**Arabidopsis thaliana LHCB6 (Chlorophyll a-b binding protein, chloroplastic)**

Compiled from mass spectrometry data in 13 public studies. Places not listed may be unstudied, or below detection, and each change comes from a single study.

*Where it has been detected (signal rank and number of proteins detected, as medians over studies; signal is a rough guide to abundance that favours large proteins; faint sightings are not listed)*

  leaf trichomes	#96 of 940 (1 study)
  seed	#2200 of 7800 (1 study)
  mature pollen	#1600 of 3700 (1 study)

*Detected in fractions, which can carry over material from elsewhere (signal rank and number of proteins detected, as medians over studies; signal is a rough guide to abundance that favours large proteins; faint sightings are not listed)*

  leaf, thylakoid membranes	#8 of 1100 (3 studies, 3 to 11)
  shoot, thylakoids	#15 of 2600 (1 study)
  inflorescence, nuclei-enriched extract	#78 of 3200 (1 study)

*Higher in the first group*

  72 h vs 48 h after imbibition [seeds of Arabidopsis thaliana Col-0]: 4.6-fold (n=3)

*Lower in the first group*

  iron deficiency vs control [rosette leaves of hydroponically grown Arabidopsis thaliana Col-0 plants]: 2.3-fold (n=4)
  simultaneous copper and iron deficiency vs control [rosette leaves of hydroponically grown Arabidopsis thaliana Col-0 plants]: 2-fold (n=4)
  Cvi-0 vs Col-0, imbibed seeds, polysomal fraction [seeds of Arabidopsis thaliana accession Cvi-0 vs seeds of Arabidopsis thaliana accession Col-0]: 3.1-fold (n=3)
  rof1 rof2 double mutant vs wild type, both at 22 °C [rof1 rof2 double mutant Arabidopsis thaliana seedlings vs wild-type Arabidopsis thaliana seedlings]: 1.7-fold (n=3)
  var1-1 mutant vs wild type, under cold stress at 12 °C [whole Arabidopsis thaliana plants]: 230-fold (n=3)

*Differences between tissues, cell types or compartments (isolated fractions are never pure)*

  purified trichomes vs trichome-depleted leaf [Arabidopsis thaliana]: 48-fold lower (n=4)